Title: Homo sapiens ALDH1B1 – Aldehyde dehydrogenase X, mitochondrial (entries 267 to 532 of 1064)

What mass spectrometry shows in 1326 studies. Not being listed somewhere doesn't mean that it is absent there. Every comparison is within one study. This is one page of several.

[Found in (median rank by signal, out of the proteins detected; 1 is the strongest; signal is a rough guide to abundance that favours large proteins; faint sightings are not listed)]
• pancreatic stellate cells: #750 of 2600 (2 studies, 380 to 1100)
• type 1 skeletal muscle fibers: #640 of 1900 (1 study)
• DU145 cells: #1200 of 6200 (2 studies, 990 to 1300)
• NCI-H1975 cells: #1100 of 5500 (2 studies)
• iPSC-derived retinal pigment epithelium: #1300 of 7600 (1 study)
• A549-ACE2 cells (Homo sapiens with Severe acute respiratory syndrome-related coronavirus): #1100 of 5700 (1 study)
• luminal progenitor cells: #1100 of 5800 (1 study)
• U1 cells (Homo sapiens with Human immunodeficiency virus 1): #1200 of 6400 (1 study)
• HUVEC-CS cells: #1200 of 5900 (1 study)
• SNU-C5 cells: #1300 of 8000 (1 study)
• glomerulus: #810 of 2900 (2 studies, 490 to 1100)
• SF188 cells: #790 of 2800 (1 study)
• uterosacral ligament: #450 of 870 (1 study)
• ChiPS4 cells: #940 of 3900 (1 study)
• lung tumor: #1000 of 4700 (5 studies, 660 to 2300)
• exocrine pancreas: #1200 of 5800 (2 studies, 1100 to 1200)
• giant cell tumor of bone cells: #1300 of 7000 (1 study)
• cardiac organoids: #1100 of 5200 (2 studies, 940 to 1300)
• mobilized peripheral blood CD34+ cells: #1400 of 8300 (1 study)
• A431/CCKBR cells: #910 of 3500 (1 study)
• skeletal muscle myotubes: #900 of 3400 (2 studies, 710 to 1100)
• pancreatic neuroendocrine neoplasm: #1300 of 7000 (1 study)
• renal proximal tubular epithelial cells: #1300 of 7500 (1 study)
• Panc-1 cells: #1200 of 6200 (6 studies, 780 to 1500)
• MO3.13 cells: #640 of 1700 (3 studies, 490 to 840)
• PSN1 cells: #1500 of 8900 (1 study)
• adrenal gland: #1200 of 6300 (3 studies, 340 to 1300)
• lentoid bodies: #1400 of 8700 (1 study)
• renal proximal tubular epithelial cells (Homo sapiens with BK polyomavirus): #1300 of 7500 (1 study)
• breast: #1200 of 5900 (3 studies, 830 to 1600)
• bone marrow plasma cells: #1100 of 4900 (2 studies, 1000 to 1200)
• iPSC-derived myoblasts: #1200 of 5700 (1 study)
• neural progenitor cells: #1200 of 5700 (5 studies, 1100 to 2000)
• SK-N-BE(2) cells (Homo sapiens with Human alphaherpesvirus 3): #1200 of 5600 (1 study)
• BT-20 cells: #1200 of 6000 (2 studies, 1100 to 1400)
• Huh7 xenograft tumor (Homo sapiens with Mus musculus): #1000 of 4400 (1 study)
• breast tumor: #980 of 3900 (6 studies, 660 to 2500)
• SW480 cells: #1300 of 6700 (8 studies, middle half 1100 to 1400)
• A549 cells (Homo sapiens with Severe acute respiratory syndrome coronavirus 2): #1000 of 4100 (4 studies, 730 to 1300)
• alveolar type 2 epithelial cells: #810 of 2600 (1 study)
• dermal fibroblasts: #1200 of 5300 (10 studies, middle half 1100 to 1400)
• HPNE cells: #1100 of 4900 (1 study)
• blastocyst: #1200 of 5800 (1 study)
• iPSC-derived dopaminergic neurons: #1500 of 8800 (1 study)
• OV81.2 cells: #1400 of 7200 (1 study)
• terminal ileum: #620 of 1500 (1 study)
• glioma stem cells: #1300 of 7000 (3 studies, 1100 to 1500)
• pancreatic tumor epithelium: #900 of 3200 (1 study)
• HEK293 cells: #1200 of 5500 (49 studies, middle half 830 to 1500)
• H1792 cells: #870 of 2900 (1 study)
• stem cell-derived cardiomyocyte aggregates: #1000 of 4000 (1 study)
• pancreatic duct-like organoids: #1200 of 5200 (2 studies, 1100 to 1200)
• BT-549 cells: #1200 of 5900 (4 studies, 560 to 2200)
• AML cells: #1200 of 5800 (4 studies, 1000 to 2100)
• bone marrow stromal cells: #870 of 2800 (2 studies, 840 to 890)
• hESC-derived organoids: #1400 of 7200 (1 study)
• parietal cortex: #1000 of 3700 (1 study)
• tumor: #1300 of 6200 (1 study)
• SD-1 cells: #1200 of 5700 (1 study)
• ascending colon: #780 of 2300 (1 study)
• WPMY-1 cells: #910 of 3100 (1 study)
• C-28/I2 cells: #1000 of 3800 (1 study)
• iPS cells: #1000 of 3800 (4 studies, 910 to 1900)
• RD cells (Homo sapiens with Enterovirus A71): #850 of 2600 (1 study)
• limbal epithelial stem cells: #1100 of 4100 (1 study)
• iPSC-derived neurons: #1400 of 6800 (6 studies, 330 to 1700)
• Huh1 cells: #1300 of 5900 (2 studies, 1000 to 1600)
• decidua: #730 of 1900 (1 study)
• RT-112 cells: #860 of 2600 (1 study)
• OVSAHO cells: #1200 of 5000 (1 study)
• 1BR3-hTERT cells: #1500 of 7400 (1 study)
• distal colon: #670 of 1600 (1 study)
• cerebral organoids: #1300 of 5700 (8 studies, middle half 940 to 1700)
• K562 cells: #1300 of 6100 (21 studies, middle half 1100 to 1700)
• HFE cells: #690 of 1700 (1 study)
• arterial media: #440 of 670 (1 study)
• MIA PaCa-2 cells: #1200 of 5200 (12 studies, middle half 1000 to 1400)
• KG-1a cells: #1300 of 6000 (1 study)
• cholangiocytes: #1500 of 7500 (1 study)
• OCI-AML2 cells: #1200 of 5200 (2 studies, 900 to 1600)
• myoblasts (Homo sapiens with Zika virus): #980 of 3300 (1 study)
• nasal mucosa: #1100 of 4000 (1 study)
• melanoma: #1500 of 7300 (3 studies, 870 to 2700)
• T24 cells: #1300 of 5700 (3 studies, 780 to 1600)
• RPE1 cells: #950 of 3000 (5 studies, 760 to 2000)
• gastric cancer cell lines: #1500 of 7500 (1 study)
• coronary artery smooth muscle cells: #1000 of 3600 (2 studies, 860 to 1200)
• DKFZ-BT40 cells: #1300 of 5600 (1 study)
• lymphoblastoid cells: #1000 of 3600 (2 studies, 1000 to 1100)
• OKF6/TERT1 cells: #1100 of 4100 (1 study)
• HCC1937 cells: #1100 of 4100 (1 study)
• cardiac fibroblasts: #980 of 3200 (2 studies, 840 to 1100)
• 786-O cells: #760 of 1900 (2 studies, 450 to 1100)
• MM.1S cells: #1300 of 5600 (8 studies, middle half 1200 to 1400)
• HFF-1 cells (Homo sapiens with Human betaherpesvirus 5): #1300 of 5100 (1 study)
• LM3 cells: #1300 of 5300 (1 study)
• iPSC-derived neural cells: #1600 of 8300 (1 study)
• iPSC-derived endothelial cells: #1400 of 6700 (1 study)
• myocardium: #940 of 2800 (1 study)
• glomeruli: #1100 of 4000 (2 studies, 950 to 1300)
• SK-N-BE(2)-C cells: #1200 of 4700 (1 study)
• pancreatic islets: #1200 of 4700 (3 studies, 1100 to 1300)
• SU.86.86 cells: #1600 of 7900 (1 study)
• A549-hACE2 cells (Homo sapiens with Severe acute respiratory syndrome coronavirus 2): #1500 of 6700 (1 study)
• SKM-1 cells: #1400 of 6000 (1 study)
• Tig120 fibroblasts: #1100 of 3500 (1 study)
• LUHMES cells: #1200 of 4700 (2 studies, 820 to 1700)
• embryoid bodies: #1500 of 7200 (1 study)
• peripheral blood leukocytes: #1200 of 4100 (1 study)
• KGN cells: #1200 of 4100 (3 studies, 190 to 2000)
• MV4-11 cells: #1400 of 6300 (6 studies, 980 to 1600)
• LGG275 astrocytoma cells: #1300 of 5300 (1 study)
• SK-N-SH cells (Homo sapiens with Severe acute respiratory syndrome coronavirus 2): #1300 of 4600 (1 study)
• CD34+ bone marrow cells: #1200 of 4100 (1 study)
• BT40 cells: #1300 of 4600 (1 study)
• umbilical vein endothelial cells: #1400 of 5600 (4 studies, 600 to 2400)
• patient-derived glioblastoma cells: #1200 of 4100 (1 study)
• A549-hACE2 cells: #1500 of 6700 (1 study)
• D283 Med cells: #1800 of 9600 (1 study)
• ML-2 cells: #1400 of 5800 (1 study)
• exocrine pancreas parenchyma: #920 of 2500 (1 study)
• H1975 cells: #1000 of 3000 (1 study)
• intestinal organoid monolayers (Homo sapiens with microbial community): #1500 of 6300 (1 study)
• QBI-293 cells: #1600 of 7000 (1 study)
• retinal pigment epithelium: #1600 of 7100 (1 study)
• KG-1 cells: #1500 of 6000 (1 study)
• cultured breast cell line: #1600 of 6900 (1 study)
• SIG-M5 cells: #1500 of 5800 (1 study)
• left ventricle: #1400 of 5000 (5 studies, 500 to 1800)
• CHLA-266 cells: #1000 of 2700 (1 study)
• SNU-423 cells: #1600 of 6600 (1 study)
• triple-negative breast cancer cells: #910 of 2300 (1 study)
• HCCLM3 cells: #1500 of 5800 (1 study)
• iPSC-derived midbrain dopaminergic neurons: #1600 of 6800 (2 studies, 1500 to 1600)
• prostate cancer organoids: #1600 of 7100 (1 study)
• colon cancer cells: #1500 of 6100 (1 study)
• JJN-3 cells: #1800 of 8400 (1 study)
• glioblastoma cells: #1600 of 6400 (5 studies, 540 to 1800)
• iPSC-derived neuronal cells: #1700 of 7600 (1 study)
• KM12 cells: #1500 of 5500 (2 studies, 990 to 1900)
• subcutaneous adipose tissue: #1100 of 3100 (4 studies, 480 to 1600)
• Ewing sarcoma xenograft tumors (Homo sapiens with Mus musculus): #1500 of 5600 (1 study)
• SW1710 cells: #990 of 2500 (1 study)
• PANC-1 and stellate cell co-culture: #930 of 2200 (1 study)
• MDA-MB-231-LM2 cells: #1500 of 5600 (1 study)
• PC-3 cells: #1500 of 5800 (8 studies, middle half 1200 to 2200)
• bronchial epithelial cells (Homo sapiens with Severe acute respiratory syndrome coronavirus 2): #1500 of 5400 (1 study)
• Calu-3 cells: #1700 of 7400 (2 studies, 1000 to 2400)
• lung adenocarcinoma cells: #1700 of 7100 (2 studies, 500 to 2900)
• U-87 MG cells: #1500 of 5700 (2 studies, 1400 to 1700)
• CuFi-5 cells: #1200 of 3700 (1 study)
• esophagus: #1600 of 5800 (3 studies, 1200 to 1700)
• teratoma: #1200 of 3400 (1 study)
• THP-1 macrophages (Homo sapiens with Vaccinia virus): #1700 of 7200 (1 study)
• meninges: #1100 of 2800 (2 studies, 450 to 1700)
• MRC-5 cells (Homo sapiens with Simian adenovirus Y25 with Severe acute respiratory syndrome coronavirus 2): #1600 of 5900 (1 study)
• cervical squamous cell carcinoma cells: #1600 of 6300 (1 study)
• foreskin fibroblasts: #1100 of 3000 (3 studies, 970 to 1300)
• glioblastoma stem cells: #1100 of 2900 (2 studies, 510 to 1700)
• induced neurons: #1600 of 5900 (5 studies, 880 to 2000)
• metastatic tumor: #940 of 2100 (1 study)
• SK-BR-3 cells: #1400 of 4400 (2 studies, 1300 to 1400)
• HUVEC: #1600 of 6300 (6 studies, 1000 to 2700)
• visceral adipose tissue: #990 of 2300 (3 studies, 490 to 1400)
• H460 cells: #1400 of 4800 (2 studies, 1200 to 1700)
• aortic smooth muscle cells: #1500 of 5300 (1 study)
• BEAS-2B cells: #1500 of 5100 (2 studies, 1100 to 1900)
• heart: #1100 of 2800 (5 studies, 830 to 2100)
• HPAC cells: #1600 of 6100 (1 study)
• dermal lymphatic endothelial cells: #1400 of 4600 (1 study)
• ovarian carcinoma: #1400 of 4400 (1 study)
• right ventricle myocardium: #1100 of 2600 (1 study)
• hematopoietic stem cells: #1200 of 3500 (1 study)
• Flp-In 293 cells: #1800 of 7700 (1 study)
• gingival epithelial cells: #710 of 1100 (1 study)
• MCF7 and T47D cells: #1800 of 7400 (1 study)
• coronary artery endothelial cells: #1300 of 3900 (4 studies, 1100 to 1600)
• BxPC-3 cells: #1200 of 3300 (3 studies, 1200 to 1500)
• dermal microvascular endothelial cells: #1700 of 6700 (2 studies, 1200 to 2300)
• IGROV1 cells: #1500 of 5200 (1 study)
• H1944 cells: #1100 of 2700 (1 study)
• bile duct: #1400 of 4600 (1 study)
• U937 cells: #1600 of 5400 (6 studies, 230 to 2200)
• hTERT RPE-1 cells: #1800 of 7100 (3 studies, 1500 to 2100)
• endothelial colony forming cells: #1900 of 8300 (1 study)
• paraganglioma: #1300 of 3500 (1 study)
• double-positive cells: #1600 of 5800 (1 study)
• BT-474 cells: #1600 of 5800 (4 studies, 980 to 3200)
• NCI-H838 cells: #1200 of 3100 (1 study)
• HSMM-C3 cells: #1400 of 4100 (1 study)
• HCT-15 cells: #1600 of 5900 (2 studies, 980 to 2300)
• cancer-associated fibroblasts: #1800 of 6700 (2 studies, 1200 to 2400)
• prostate tumor orthograft (Homo sapiens with Mus musculus): #1200 of 3000 (1 study)
• MDA-MB-231 cells: #1500 of 4700 (33 studies, middle half 1100 to 1800)
• HSC-6 cells: #1200 of 3200 (1 study)
• occipital cortex: #1300 of 3800 (1 study)
• MKN cells: #1000 of 2200 (1 study)
• SK-N-SH cells: #1300 of 3300 (1 study)
• skin fibroblasts: #1400 of 4100 (9 studies, middle half 1200 to 1800)
• THP-1 macrophages: #1600 of 5500 (5 studies, 760 to 2900)
• WI-38 cells: #1100 of 2500 (1 study)
• SNU-387 cells: #1800 of 6300 (2 studies, 1600 to 1900)
• BLM cells: #1900 of 7700 (1 study)
• PL45 cells: #1100 of 2500 (1 study)
• bronchial epithelial cells (Homo sapiens with Severe acute respiratory syndrome-related coronavirus): #1600 of 5400 (1 study)
• urothelial cells: #1900 of 7500 (1 study)
• SK-N-SH cells (Homo sapiens with West Nile virus): #1300 of 3200 (1 study)
• CaOV3 cells: #1600 of 5000 (1 study)
• leukemic stem/progenitor cells: #2000 of 7800 (1 study)
• T2 cells: #1500 of 4700 (1 study)
• induced hepatocytes: #1700 of 5900 (1 study)
• Kasumi-1 cells: #1500 of 4500 (3 studies, 1500 to 2200)
• hTERT-BJ-5ta fibroblasts: #1100 of 2300 (1 study)
• brain: #1600 of 4900 (4 studies, 500 to 1900)
• iPSC-derived midbrain progenitor cells: #1800 of 6700 (1 study)
• neurons: #1700 of 5800 (1 study)
• interventricular septum: #1700 of 5400 (1 study)
• HFF cells infected with parasites (Toxoplasma gondii with Homo sapiens): #1400 of 4000 (1 study)
• iPSC-derived cortical neurons: #1700 of 5500 (2 studies, 1500 to 1800)
• AML blasts: #1700 of 5800 (2 studies, 1600 to 1800)
• urothelial cells (Homo sapiens with BK polyomavirus): #2000 of 7500 (1 study)
• neural stem cell spheroids: #1200 of 2600 (1 study)
• HT-1080 cells: #1600 of 5000 (5 studies, 1300 to 2700)
• NALM-6 cells: #2100 of 8100 (1 study)
• ovarian clear cell carcinoma cells: #1800 of 6100 (1 study)
• prefrontal cortex: #2100 of 8500 (1 study)
• MCF-7 cells: #1600 of 4600 (29 studies, middle half 1300 to 1700)
• neuroepithelial stem cells: #1300 of 3200 (1 study)
• synovial membrane: #1900 of 7000 (1 study)
• keratinocytes: #1500 of 4000 (5 studies, 210 to 1800)
• KURAMOCHI cells: #1600 of 5100 (1 study)
• BJ fibroblasts: #1200 of 2500 (1 study)
• bronchoalveolar lavage fluid: #1600 of 4600 (1 study)
• brainstem organoids: #1300 of 3000 (1 study)
• MCF7-TR cells: #1300 of 3100 (1 study)
• liver sinusoidal endothelial cells: #1900 of 6800 (1 study)
• iPSC-derived astrocytes (Homo sapiens with JC polyomavirus): #2000 of 7600 (1 study)
• CD8+ T cells: #1300 of 2900 (1 study)
• Expi293F cells: #1400 of 3400 (1 study)
• tonsil: #1700 of 5000 (1 study)
• cytotrophoblast progenitor cells: #1300 of 2900 (1 study)
• prostate tumor xenograft: #910 of 1500 (1 study)
• HEL cells: #1700 of 5500 (1 study)
• MDA-MB-468 cells: #1800 of 5600 (5 studies, 1100 to 2400)
• bronchial epithelial cells: #1600 of 4600 (2 studies)
• HD-MB03 cells: #1600 of 4300 (2 studies, 1200 to 1900)
• Ishikawa cells: #1700 of 5400 (2 studies, 1600 to 1900)
• AMO-1 cells: #1700 of 5300 (1 study)
• VM-Cub-1 cells: #1200 of 2400 (1 study)
• SK-N-SH cells (Homo sapiens with Japanese encephalitis virus): #1400 of 3200 (1 study)
• brain microvascular endothelial cells: #1700 of 4900 (5 studies, 1500 to 2400)
• OE33 cells: #1600 of 4600 (2 studies, 1400 to 1800)
• microglia: #2000 of 7200 (1 study)
• HFFF2 cells (Homo sapiens with Human betaherpesvirus 5): #2000 of 6800 (1 study)
• 3D bone model: #1400 of 3300 (1 study)
• MRC-5 cells: #1700 of 4700 (2 studies, 1600 to 1700)
• MKL-1 cells (Homo sapiens with Merkel cell polyomavirus): #1500 of 3900 (1 study)
• LX-2 cells: #2100 of 7300 (2 studies, 2000 to 2200)
• ME-1 cells: #1800 of 5800 (1 study)
• MDA-MB-415 cells: #1500 of 4000 (1 study)
• menstrual blood-derived mesenchymal stem cells: #870 of 1300 (1 study)
• CHME3 cells: #1500 of 3800 (1 study)
• HFF-1 cells: #1800 of 5400 (3 studies, 1100 to 1900)
• UMRC-2 cells: #1200 of 2400 (1 study)
• KBM-7 cells: #2100 of 7500 (1 study)
• adipose-derived stem cells: #1400 of 3100 (1 study)